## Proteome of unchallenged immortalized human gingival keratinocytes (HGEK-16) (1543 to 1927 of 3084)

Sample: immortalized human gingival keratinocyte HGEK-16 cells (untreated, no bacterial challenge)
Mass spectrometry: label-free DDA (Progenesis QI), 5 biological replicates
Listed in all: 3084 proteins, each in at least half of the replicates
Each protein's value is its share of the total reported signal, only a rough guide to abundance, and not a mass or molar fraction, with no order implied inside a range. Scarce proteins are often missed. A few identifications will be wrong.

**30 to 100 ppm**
AATF – Protein AATF [Q9NY61]
ABCD3 – ATP-binding cassette sub-family D member 3 [P28288]
ACBD3 – Golgi resident protein GCP60 [Q9H3P7]
ACIN1 – Apoptotic chromatin condensation inducer in the nucleus [Q9UKV3]
ACOT1/ACOT2 – Acyl-coenzyme A thioesterase 1 [Q86TX2]
ACTR5 – Actin-related protein 5 [Q9H9F9]
AFAP1L2 – Actin filament-associated protein 1-like 2 [Q8N4X5]
AIP – AH receptor-interacting protein [O00170]
AK3 – GTP:AMP phosphotransferase AK3, mitochondrial [Q9UIJ7]
ALDH16A1 – Aldehyde dehydrogenase family 16 member A1 [Q8IZ83]
ALDH4A1 – Delta-1-pyrroline-5-carboxylate dehydrogenase, mitochondrial [P30038]
AP2A1 – AP-2 complex subunit alpha-1 [O95782]
AP3B1/AP3B2 – AP-3 complex subunit beta-1 [O00203]
AP3D1 – AP-3 complex subunit delta-1 [O14617]
APEH – Acylamino-acid-releasing enzyme [P13798]
APOE – Apolipoprotein E [P02649]
ARFGAP1 – ADP-ribosylation factor GTPase-activating protein 1 [Q8N6T3]
ASAH1 – Acid ceramidase [Q13510]
ASNS – Asparagine synthetase [glutamine-hydrolyzing] [P08243]
ATG3/KRT24 – Ubiquitin-like-conjugating enzyme ATG3 [Q9NT62]
ATP6AP2 – Renin receptor [O75787]
BACC1 – BPTF-associated chromatin complex component 1 [Q8IXM2]
BAIAP2 – Brain-specific angiogenesis inhibitor 1-associated protein 2 [I3L4C2]
BAX – Apoptosis regulator BAX [Q07812]
BLMH – Bleomycin hydrolase [Q13867]
BOP1 – Ribosome biogenesis protein BOP1 [Q14137]
BROX – BRO1 domain-containing protein BROX [Q5VW32]
C11orf68 – UPF0696 protein C11orf68 [Q9H3H3]
CAVIN3 – Caveolae-associated protein 3 [Q969G5]
CCDC124 – Coiled-coil domain-containing protein 124 [Q96CT7]
CD109 – CD109 antigen [Q6YHK3]
CD2BP2 – CD2 antigen cytoplasmic tail-binding protein 2 [O95400]
CEP290 – Centrosomal protein of 290 kDa [O15078]
CHERP – Calcium homeostasis endoplasmic reticulum protein [Q8IWX8]
CHMP1A – Charged multivesicular body protein 1a [Q9HD42]
CHORDC1 – Cysteine and histidine-rich domain-containing protein 1 [Q9UHD1]
CIAO2B – Cytosolic iron-sulfur assembly component 2B [Q9Y3D0]
CLPTM1 – Putative lipid scramblase CLPTM1 [O96005]
CLPX – ATP-dependent clpX-like chaperone, mitochondrial [O76031]
COMMD3 – COMM domain-containing protein 3 [R4GMX3]
COPS4 – COP9 signalosome complex subunit 4 [Q9BT78]
COPS5 – COP9 signalosome complex subunit 5 [Q92905]
COPS7A – COP9 signalosome complex subunit 7a [Q9UBW8]
CPD – Carboxypeptidase D [O75976]
CPOX – Oxygen-dependent coproporphyrinogen-III oxidase, mitochondrial [P36551]
CRABP2 – Cellular retinoic acid-binding protein 2 [P29373]
CSNK1A1 – Casein kinase I isoform alpha [P48729]
CSNK2A2 – Casein kinase II subunit alpha' [P19784]
CSPG4 – Chondroitin sulfate proteoglycan 4 [Q6UVK1]
CSTF2T – Cleavage stimulation factor subunit 2 tau variant [Q9H0L4]
CYGB – Cytoglobin [Q8WWM9]
DAP3 – Small ribosomal subunit protein mS29 [P51398]
DARS2 – Aspartate--tRNA ligase, mitochondrial [Q6PI48]
DDI2 – Protein DDI1 homolog 2 [Q5TDH0]
DDRGK1 – DDRGK domain-containing protein 1 [Q96HY6]
DDX39A – ATP-dependent RNA helicase DDX39A [O00148]
DDX42 – ATP-dependent RNA helicase DDX42 [A0A0A0MSJ0]
DERA – Deoxyribose-phosphate aldolase [Q9Y315]
DHFR – Dihydrofolate reductase [P00374]
DLAT – Dihydrolipoyllysine-residue acetyltransferase component of pyruvate dehydrogenase complex, mitochondrial [P10515]
DLGAP4 – Disks large-associated protein 4 [Q9Y2H0]
DNAJA3 – DnaJ homolog subfamily A member 3, mitochondrial [Q96EY1]
DNAJB6 – DnaJ homolog subfamily B member 6 [O75190]
DNAJC3 – DnaJ homolog subfamily C member 3 [Q13217]
DNASE2 – Deoxyribonuclease-2-alpha [O00115]
DTD1 – D-aminoacyl-tRNA deacylase 1 [Q8TEA8]
DTYMK – Thymidylate kinase [P23919]
DYNLL2 – Dynein light chain 2, cytoplasmic [Q96FJ2]
ECHDC3 – Enoyl-CoA hydratase domain-containing protein 3, mitochondrial [Q96DC8]
ECPAS – Proteasome adapter and scaffold protein ECM29 [Q5VYK3]
EIF2B3 – Translation initiation factor eIF2B subunit gamma [Q9NR50]
EIF4A2 – Eukaryotic initiation factor 4A-II [Q14240]
EIF5 – Eukaryotic translation initiation factor 5 [P55010]
ELP1 – Elongator complex protein 1 [O95163]
EMC1 – ER membrane protein complex subunit 1 [Q8N766]
ENAH – Protein enabled homolog [Q8N8S7]
ENDOD1 – Endonuclease domain-containing 1 protein [O94919]
ERAP1 – Endoplasmic reticulum aminopeptidase 1 [Q9NZ08]
EXOSC10 – Exosome complex component 10 [Q01780]
EXOSC6 – Exosome complex component MTR3 [Q5RKV6]
FADS2 – Acyl-CoA 6-desaturase [O95864]
FAM120A – Constitutive coactivator of PPAR-gamma-like protein 1 [Q9NZB2]
FAM129A – Protein Niban [NIBAN_HUMAN]
FDXR – NADPH:adrenodoxin oxidoreductase, mitochondrial [P22570]
FERMT1 – Fermitin family homolog 1 [Q9BQL6]
FKBP11 – Peptidyl-prolyl cis-trans isomerase FKBP11 [Q9NYL4]
FLOT2 – Flotillin-2 [Q14254]
FN1 – Fibronectin [P02751]
FOSL2 – Fos-related antigen 2 [P15408]
GAR1 – H/ACA ribonucleoprotein complex subunit 1 [Q9NY12]
GATD3 – Glutamine amidotransferase-like class 1 domain-containing protein 3, mitochondrial [P0DPI2]
GBP1 – Guanylate-binding protein 1 [P32455]
GEMIN6 – Gem-associated protein 6 [Q8WXD5]
GFM1 – Elongation factor G, mitochondrial [Q96RP9]
GGH – Gamma-glutamyl hydrolase [Q92820]
GIPC1 – PDZ domain-containing protein GIPC1 [O14908]
GM2A – Ganglioside GM2 activator [P17900]
GNA13 – Guanine nucleotide-binding protein subunit alpha-13 [Q14344]
GNAI1 – Guanine nucleotide-binding protein G(i) subunit alpha-1 [P63096]
GNAQ – Guanine nucleotide-binding protein G(q) subunit alpha [P50148]
GNPDA1 – Glucosamine-6-phosphate deaminase 1 [P46926]
GOLGA2 – Golgin subfamily A member 2 [Q08379]
GOLPH3 – Golgi phosphoprotein 3 [Q9H4A6]
GPC1 – Glypican-1 [P35052]
GPX1 – Glutathione peroxidase 1 [P07203]
GRSF1 – G-rich sequence factor 1 [Q12849]
GTPBP4 – Nucleolar GTP-binding protein 1 [NOG1_HUMAN]
GYS1 – Glycogen [starch] synthase, muscle [P13807]
HBS1L – HBS1-like protein [Q9Y450]
HDAC1 – Histone deacetylase 1 [Q13547]
HEATR1 – HEAT repeat-containing protein 1 [Q9H583]
HERC4 – Probable E3 ubiquitin-protein ligase HERC4 [Q5GLZ8]
HEXA – Beta-hexosaminidase subunit alpha [P06865]
HGH1 – Protein HGH1 homolog [Q9BTY7]
HIBCH – 3-hydroxyisobutyryl-CoA hydrolase, mitochondrial [Q6NVY1]
HSPBP1 – Hsp70-binding protein 1 [Q9NZL4]
HTRA1 – Serine protease HTRA1 [Q92743]
IGBP1 – Immunoglobulin-binding protein 1 [P78318]
IGF2R – Cation-independent mannose-6-phosphate receptor [P11717]
IGFBP7 – Insulin-like growth factor-binding protein 7 [Q16270]
IK – Protein Red [Q13123]
ILK – Scaffold protein ILK [Q13418]
IMPA2 – Inositol monophosphatase 2 [O14732]
IPO4 – Importin-4 [Q8TEX9]
ISOC1 – Isochorismatase domain-containing protein 1 [Q96CN7]
ITPR3 – Inositol 1,4,5-trisphosphate-gated calcium channel ITPR3 [Q14573]
JUNB – Transcription factor JunB [P17275]
KCTD12 – BTB/POZ domain-containing protein KCTD12 [Q96CX2]
KNTC1 – Kinetochore-associated protein 1 [P50748]
KPNA1 – Importin subunit alpha-5 [P52294]
KYNU – Kynureninase [Q16719]
LAMC1 – Laminin subunit gamma-1 [P11047]
LIN7C – Protein lin-7 homolog C [Q9NUP9]
LIPA – Lysosomal acid lipase/cholesteryl ester hydrolase [P38571]
LNPK – Endoplasmic reticulum junction formation protein lunapark [Q9C0E8]
LPP – Lipoma-preferred partner [Q93052]
LSM14B – Protein LSM14 homolog B [Q9BX40]
LSM2 – U6 snRNA-associated Sm-like protein LSm2 [Q9Y333]
LSM6 – U6 snRNA-associated Sm-like protein LSm6 [P62312]
LUZP1 – Leucine zipper protein 1 [Q86V48]
LYAR – Cell growth-regulating nucleolar protein [Q9NX58]
LYPLA2 – Acyl-protein thioesterase 2 [O95372]
LYST – Lysosomal-trafficking regulator [Q99698]
MAGOHB/MAGOH – Protein mago nashi homolog 2 [Q96A72]
MAP7D1 – MAP7 domain-containing protein 1 [Q3KQU3]
MBOAT7 – Membrane-bound acylglycerophosphatidylinositol O-acyltransferase MBOAT7 [Q96N66]
MCCC2 – Methylcrotonoyl-CoA carboxylase beta chain, mitochondrial [Q9HCC0]
MCU – Calcium uniporter protein, mitochondrial [Q8NE86]
ME1 – NADP-dependent malic enzyme [P48163]
METAP1 – Methionine aminopeptidase 1 [P53582]
MMP14 – Matrix metalloproteinase-14 [P50281]
MMUT – Methylmalonyl-CoA mutase, mitochondrial [P22033]
MOB1A/MOB1B – MOB kinase activator 1A [Q9H8S9]
MPZL1 – Myelin protein zero-like protein 1 [O95297]
MRPL1 – Large ribosomal subunit protein uL1m [Q9BYD6]
MRPL45 – Large ribosomal subunit protein mL45 [Q9BRJ2]
MRPL46 – Large ribosomal subunit protein mL46 [Q9H2W6]
MRPL58 – Large ribosomal subunit protein mL62 [Q14197]
MRPS22 – Small ribosomal subunit protein mS22 [P82650]
MRPS27 – Small ribosomal subunit protein mS27 [Q92552]
MRPS36 – 28S ribosomal protein S36, mitochondrial [RT36_HUMAN]
MSLN – Mesothelin [Q13421]
MTCH2 – Mitochondrial carrier homolog 2 [Q9Y6C9]
MVD – Diphosphomevalonate decarboxylase [P53602]
MVK – Mevalonate kinase [Q03426]
MXRA7 – HBV PreS1-transactivated protein 1 [Q6ZR64]
MYDGF – Myeloid-derived growth factor [Q969H8]
MYO1D – Unconventional myosin-Id [O94832]
MYO1E – Unconventional myosin-Ie [Q12965]
MYO6 – Unconventional myosin-VI [Q9UM54]
NAPRT – Nicotinate phosphoribosyltransferase [Q6XQN6]
NAT10 – RNA cytidine acetyltransferase [Q9H0A0]
NCAPH – Condensin complex subunit 2 [Q15003]
NCBP1 – Nuclear cap-binding protein subunit 1 [Q09161]
NCKAP1 – Nck-associated protein 1 [Q9Y2A7]
NCSTN – Nicastrin [Q92542]
NDRG3 – Protein NDRG3 [Q9UGV2]
NDUFA10 – NADH dehydrogenase [ubiquinone] 1 alpha subcomplex subunit 10, mitochondrial [O95299]
NDUFA8 – NADH dehydrogenase [ubiquinone] 1 alpha subcomplex subunit 8 [P51970]
NDUFA9 – NADH dehydrogenase [ubiquinone] 1 alpha subcomplex subunit 9, mitochondrial [Q16795]
NDUFAF2 – NADH dehydrogenase [ubiquinone] 1 alpha subcomplex assembly factor 2 [Q8N183]
NDUFB10 – NADH dehydrogenase [ubiquinone] 1 beta subcomplex subunit 10 [O96000]
NDUFB3 – NADH dehydrogenase [ubiquinone] 1 beta subcomplex subunit 3 [O43676]
NDUFS2 – NADH dehydrogenase [ubiquinone] iron-sulfur protein 2, mitochondrial [O75306]
NDUFS7 – NADH dehydrogenase [ubiquinone] iron-sulfur protein 7, mitochondrial [O75251]
NDUFS8 – NADH dehydrogenase [ubiquinone] iron-sulfur protein 8, mitochondrial [O00217]
NECAP2 – Adaptin ear-binding coat-associated protein 2 [Q9NVZ3]
NIPSNAP2 – Protein NipSnap homolog 2 [O75323]
NLN – Neurolysin, mitochondrial [Q9BYT8]
NOC2L – Nucleolar complex protein 2 homolog [Q9Y3T9]
NOL3 – Nucleolar protein 3 [O60936]
NOP16 – Nucleolar protein 16 [Q9Y3C1]
NPC1 – NPC intracellular cholesterol transporter 1 [O15118]
NRBP1 – Nuclear receptor-binding protein [Q9UHY1]
NT5C3A – Cytosolic 5'-nucleotidase 3A [Q9H0P0]
NUDT9 – ADP-ribose pyrophosphatase, mitochondrial [Q9BW91]
NUP107 – Nuclear pore complex protein Nup107 [P57740]
NUP133 – Nuclear pore complex protein Nup133 [Q8WUM0]
NUP153 – Nuclear pore complex protein Nup153 [P49790]
NUP155 – Nuclear pore complex protein Nup155 [O75694]
NUP205 – Nuclear pore complex protein Nup205 [Q92621]
NUP35 – Nucleoporin NUP35 [Q8NFH5]
NUP54 – Nucleoporin p54 [Q7Z3B4]
NUP85 – Nuclear pore complex protein Nup85 [Q9BW27]
NUP98 – Nuclear pore complex protein Nup98-Nup96 [P52948]
NXN – Nucleoredoxin [Q6DKJ4]
OAS2 – 2'-5'-oligoadenylate synthase 2 [P29728]
OCIAD2 – OCIA domain-containing protein 2 [Q56VL3]
OPA1 – Dynamin-like 120 kDa protein, mitochondrial [E5KLJ9]
OSBP – Oxysterol-binding protein 1 [P22059]
OXCT1 – Succinyl-CoA:3-ketoacid coenzyme A transferase 1, mitochondrial [P55809]
P4HA1 – Prolyl 4-hydroxylase subunit alpha-1 [P13674]
PACSIN3 – Protein kinase C and casein kinase substrate in neurons protein 3 [Q9UKS6]
PAIP1 – Polyadenylate-binding protein-interacting protein 1 [Q9H074]
PARVA – Alpha-parvin [Q9NVD7]
PC – Pyruvate carboxylase, mitochondrial [P11498]
PCNP – PEST proteolytic signal-containing nuclear protein [Q8WW12]
PCYT1A – Choline-phosphate cytidylyltransferase A [P49585]
PDIA5 – Protein disulfide-isomerase A5 [Q14554]
PDLIM7 – PDZ and LIM domain protein 7 [Q9NR12]
PDS5A – Sister chromatid cohesion protein PDS5 homolog A [Q29RF7]
PFKFB2 – 6-phosphofructo-2-kinase/fructose-2,6-bisphosphatase 2 [O60825]
PFKM – ATP-dependent 6-phosphofructokinase, muscle type [P08237]
PGM2 – Phosphopentomutase [Q96G03]
PGP – Glycerol-3-phosphate phosphatase [A6NDG6]
PICALM – Phosphatidylinositol-binding clathrin assembly protein [Q13492]
PKP1 – Plakophilin-1 [Q13835]
PLAA – Phospholipase A-2-activating protein [Q9Y263]
PLCB3 – 1-phosphatidylinositol 4,5-bisphosphate phosphodiesterase beta-3 [Q01970]
PLRG1 – Pleiotropic regulator 1 [O43660]
PMPCB – Mitochondrial-processing peptidase subunit beta [O75439]
PNPT1 – Polyribonucleotide nucleotidyltransferase 1, mitochondrial [Q8TCS8]
POFUT1 – GDP-fucose protein O-fucosyltransferase 1 [Q9H488]
POLDIP2 – Polymerase delta-interacting protein 2 [Q9Y2S7]
POLR1C – DNA-directed RNA polymerases I and III subunit RPAC1 [O15160]
POLR1D – DNA-directed RNA polymerases I and III subunit RPAC2 [P0DPB6]
POLR2C – DNA-directed RNA polymerase II subunit RPB3 [P19387]
POLR2D – DNA-directed RNA polymerase II subunit RPB4 [O15514]
PPAT – Amidophosphoribosyltransferase [Q06203]
PPID – Peptidyl-prolyl cis-trans isomerase D [Q08752]
PPIE – Peptidyl-prolyl cis-trans isomerase E [Q9UNP9]
PPIF – Peptidyl-prolyl cis-trans isomerase F, mitochondrial [P30405]
PPIH – Peptidyl-prolyl cis-trans isomerase H [O43447]
PPME1 – Protein phosphatase methylesterase 1 [Q9Y570]
PPP1CB – Serine/threonine-protein phosphatase PP1-beta catalytic subunit [P62140]
PPP1CC – Serine/threonine-protein phosphatase PP1-gamma catalytic subunit [P36873]
PPP1R12A – Protein phosphatase 1 regulatory subunit 12A [O14974]
PPP1R7 – Protein phosphatase 1 regulatory subunit 7 [Q15435]
PPP4R1 – Serine/threonine-protein phosphatase 4 regulatory subunit 1 [Q8TF05]
PPP5C – Serine/threonine-protein phosphatase 5 [P53041]
PRKAB1/PRKAB2 – 5'-AMP-activated protein kinase subunit beta-1 [Q9Y478]
PRKAR1A – cAMP-dependent protein kinase type I-alpha regulatory subunit [P10644]
PRPF6 – Pre-mRNA-processing factor 6 [O94906]
PRPSAP2 – Phosphoribosyl pyrophosphate synthase-associated protein 2 [O60256]
PRRC2C – Protein PRRC2C [Q9Y520]
PSAP – Prosaposin [P07602]
PSIP1 – PC4 and SFRS1-interacting protein [O75475]
PSMB3 – Proteasome subunit beta type-3 [P49720]
PSMB9 – Proteasome subunit beta [A0A0G2JJA7]
PTGFRN – Prostaglandin F2 receptor negative regulator [Q9P2B2]
PTPRF – Receptor-type tyrosine-protein phosphatase F [P10586]
PTRH2 – Peptidyl-tRNA hydrolase 2, mitochondrial [Q9Y3E5]
PYCR1 – Pyrroline-5-carboxylate reductase 1, mitochondrial [P32322]
PYCR2 – Pyrroline-5-carboxylate reductase 2 [Q96C36]
RAB13 – Ras-related protein Rab-13 [P51153]
RAB32 – Ras-related protein Rab-32 [Q13637]
RAB35 – Ras-related protein Rab-35 [Q15286]
RAB3D – Ras-related protein Rab-3D [O95716]
RAB3GAP2 – Rab3 GTPase-activating protein non-catalytic subunit [Q9H2M9]
RAD50 – DNA repair protein RAD50 [Q92878]
RALA – Ras-related protein Ral-A [P11233]
RBBP9 – Serine hydrolase RBBP9 [O75884]
RBMS1 – RNA-binding motif, single-stranded-interacting protein 1 [P29558]
REPS1 – RalBP1-associated Eps domain-containing protein 1 [Q96D71]
RFC5 – Replication factor C subunit 5 [P40937]
RMDN1 – Regulator of microtubule dynamics protein 1 [Q96DB5]
RNASEH2A – Ribonuclease H2 subunit A [O75792]
RNF114 – E3 ubiquitin-protein ligase RNF114 [Q9Y508]
RPRD1A – Regulation of nuclear pre-mRNA domain-containing protein 1A [Q96P16]
RPS29 – Small ribosomal subunit protein uS14 [P62273]
RPS6KA1 – Ribosomal protein S6 kinase alpha-1 [Q15418]
RRAS2 – Ras-related protein R-Ras2 [P62070]
RRP1 – Ribosomal RNA processing protein 1 homolog A [P56182]
RWDD1 – RWD domain-containing protein 1 [Q9H446]
SAP18 – Histone deacetylase complex subunit SAP18 [O00422]
SAR1B – Small COPII coat GTPase SAR1B [Q9Y6B6]
SART3 – Spliceosome associated factor 3, U4/U6 recycling protein [Q15020]
SCAF4 – Splicing factor, arginine/serine-rich 15 [SFR15_HUMAN]
SCARB1 – SCARB1 protein [B7ZKQ9]
SDF2L1 – Stromal cell-derived factor 2-like protein 1 [Q9HCN8]
SEC23A – Protein transport protein SEC23 [F5H365]
SEC31A – Protein transport protein Sec31A [O94979]
SEC63 – Translocation protein SEC63 homolog [Q9UGP8]
SEMG1 – Semenogelin-1 [P04279]
SEPTIN10 – Septin-10 [Q9P0V9]
SEPTIN8 – Septin-8 [Q92599]
SERPINB8 – Serpin B8 [P50452]
SH3GLB1 – Endophilin-B1 [Q9Y371]
SHMT1 – Serine hydroxymethyltransferase, cytosolic [P34896]
SLC20A2 – Sodium-dependent phosphate transporter 2 [Q08357]
SLC25A13 – Calcium-binding mitochondrial carrier protein Aralar2 [CMC2_HUMAN]
SLC25A4 – ADP/ATP translocase 1 [P12235]
SLC44A2 – Choline transporter-like protein 2 [Q8IWA5]
SMARCE1 – SWI/SNF-related matrix-associated actin-dependent regulator of chromatin subfamily E member 1 [Q969G3]
SMC1A – Structural maintenance of chromosomes protein 1A [Q14683]
SNCG – Gamma-synuclein [O76070]
SNRPF – Small nuclear ribonucleoprotein F [P62306]
SNW1 – SNW domain-containing protein 1 [Q13573]
SNX1 – Sorting nexin-1 [Q13596]
SNX12 – Sorting nexin-12 [Q9UMY4]
SNX5 – Sorting nexin-5 [Q9Y5X3]
SNX6 – Sorting nexin-6 [Q9UNH7]
SPINT1 – Kunitz-type protease inhibitor 1 [O43278]
SPINT2 – Kunitz-type protease inhibitor 2 [O43291]
SQLE – Squalene monooxygenase [Q14534]
SRC/FYN – Proto-oncogene tyrosine-protein kinase Src [P12931]
SRRM1 – Serine/arginine repetitive matrix protein 1 [Q8IYB3]
SRSF5 – Serine/arginine-rich splicing factor 5 [Q13243]
SSSCA1 – Sjoegren syndrome/scleroderma autoantigen 1 [H0YEB6]
ST14 – Suppressor of tumorigenicity 14 protein [Q9Y5Y6]
STAT2 – Signal transducer and activator of transcription 2 [P52630]
STAT3 – Signal transducer and activator of transcription 3 [P40763]
STT3B – Dolichyl-diphosphooligosaccharide--protein glycosyltransferase subunit STT3B [Q8TCJ2]
STX12 – Syntaxin-12 [Q86Y82]
STX6 – Syntaxin-6 [O43752]
SUCLG2 – Succinate--CoA ligase [GDP-forming] subunit beta, mitochondrial [Q96I99]
SUMF2 – Inactive C-alpha-formylglycine-generating enzyme 2 [Q8NBJ7]
SUPT5H – Transcription elongation factor SPT5 [O00267]
SURF6 – Surfeit locus protein 6 [O75683]
TACC3 – Transforming acidic coiled-coil-containing protein 3 [Q9Y6A5]
TAP2 – Antigen peptide transporter 2 [X5CMH5]
TATDN1 – Deoxyribonuclease TATDN1 [Q6P1N9]
TBL3 – Transducin beta-like protein 3 [Q12788]
TCERG1 – Transcription elongation regulator 1 [O14776]
TES – Testin [Q9UGI8]
TIPRL – TIP41-like protein [O75663]
TM9SF2 – Transmembrane 9 superfamily member 2 [Q99805]
TMA16 – Translation machinery-associated protein 16 [Q96EY4]
TMED7 – Transmembrane emp24 domain-containing protein 7 [Q9Y3B3]
TMEM106B – Transmembrane protein 106B [Q9NUM4]
TMEM214 – Transmembrane protein 214 [Q6NUQ4]
TMEM43 – Transmembrane protein 43 [Q9BTV4]
TMX2 – Thioredoxin-related transmembrane protein 2 [Q9Y320]
TNS4 – Tensin-4 [Q8IZW8]
TOLLIP – Toll-interacting protein [Q9H0E2]
TOMM22 – Mitochondrial import receptor subunit TOM22 homolog [Q9NS69]
TPD52L1 – Tumor protein D53 [Q16890]
TRAPPC3 – Trafficking protein particle complex subunit 3 [O43617]
TRIP6 – Thyroid receptor-interacting protein 6 [Q15654]
TRMT10C – tRNA methyltransferase 10 homolog C [Q7L0Y3]
TRMT6 – tRNA (adenine(58)-N(1))-methyltransferase non-catalytic subunit TRM6 [Q9UJA5]
TSG101 – Tumor susceptibility gene 101 protein [Q99816]
TSSC4 – U5 small nuclear ribonucleoprotein TSSC4 [Q9Y5U2]
TTN – Titin [Q8WZ42]
U2SURP – U2 snRNP-associated SURP motif-containing protein [O15042]
UBAP2 – Ubiquitin-associated protein 2 [Q5T6F2]
UBE2G1 – Ubiquitin-conjugating enzyme E2 G1 [P62253]
UBE2K – Ubiquitin-conjugating enzyme E2 K [P61086]
UBE2L6 – Ubiquitin/ISG15-conjugating enzyme E2 L6 [O14933]
UBE2R2 – Ubiquitin-conjugating enzyme E2 R2 [Q712K3]
UBR4 – E3 ubiquitin-protein ligase UBR4 [Q5T4S7]
UBXN7 – UBX domain-containing protein 7 [O94888]
UFD1 – Ubiquitin recognition factor in ER-associated degradation protein 1 [Q92890]
UFL1 – E3 UFM1-protein ligase 1 [O94874]
UNC45A – Protein unc-45 homolog A [Q9H3U1]
UPP1 – Uridine phosphorylase 1 [Q16831]
UQCC2 – Ubiquinol-cytochrome c reductase complex assembly factor 2 [Q9BRT2]
UROD – Uroporphyrinogen decarboxylase [P06132]
USP7 – Ubiquitin carboxyl-terminal hydrolase 7 [Q93009]
WASHC3 – WASH complex subunit 3 [Q9Y3C0]
WDR12 – Ribosome biogenesis protein WDR12 [Q9GZL7]
WDR5 – WD repeat-containing protein 5 [P61964]
WDR77 – Methylosome protein WDR77 [Q9BQA1]
WTAP – Pre-mRNA-splicing regulator WTAP [Q15007]
XPO5 – Exportin-5 [Q9HAV4]
YES1 – Tyrosine-protein kinase Yes [P07947]
YKT6 – Synaptobrevin homolog YKT6 [O15498]
YTHDF1 – YTH domain-containing family protein 1 [Q9BYJ9]
YTHDF3 – YTH domain-containing family protein 3 [Q7Z739]
ZC3H11A – Zinc finger CCCH domain-containing protein 11A [O75152]
ZC3H15 – Zinc finger CCCH domain-containing protein 15 [Q8WU90]
ZCCHC8 – Zinc finger CCHC domain-containing protein 8 [Q6NZY4]
ZFR – Zinc finger RNA-binding protein [Q96KR1]
ZNF185 – Zinc finger protein 185 [H0Y704]
ZW10 – Centromere/kinetochore protein zw10 homolog [O43264]